# Zea mays LOC100280574, V-type proton ATPase subunit H

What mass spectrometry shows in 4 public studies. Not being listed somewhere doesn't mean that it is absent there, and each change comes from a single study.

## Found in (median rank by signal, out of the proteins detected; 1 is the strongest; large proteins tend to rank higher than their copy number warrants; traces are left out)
- root — #610 of 3700 (2 studies, 410 to 810)
- root (Zea mays with Herbaspirillum seropedicae) — #510 of 1000 (1 study)

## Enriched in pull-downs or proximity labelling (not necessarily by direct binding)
- BAM1D-TurboID pull-down vs non-transgenic pull-down [streptavidin pull-downs from shoot apices of maize plants treated with biotin vs streptavidin pull-downs from shoot apices of maize non-transgenic plants treated with biotin]: 2× (n=3)